SRSF2 (Serine and arginine rich splicing factor 2), Canis lupus

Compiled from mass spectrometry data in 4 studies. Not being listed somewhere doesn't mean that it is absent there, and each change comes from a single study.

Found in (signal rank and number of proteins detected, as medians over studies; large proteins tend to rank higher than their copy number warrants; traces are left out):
* endothelial colony-forming cells; no. 370 of 7200 (1 study)
* SI-6 cells (Canis lupus familiaris with Influenza A virus); no. 250 of 1300 (1 study)
* MDCK cells (Canis lupus familiaris with Influenza A virus); no. 250 of 1300 (1 study)
* mammary tumor; no. 580 of 2000 (1 study)

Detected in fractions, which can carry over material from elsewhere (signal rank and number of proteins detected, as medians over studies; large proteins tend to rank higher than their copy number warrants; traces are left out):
* duodenum, mucus; no. 640 of 3300 (1 study)
* ileum, mucus; no. 680 of 3100 (1 study)
* jejunum, mucus; no. 730 of 3500 (1 study)
* proximal colon, mucus; no. 840 of 3200 (1 study)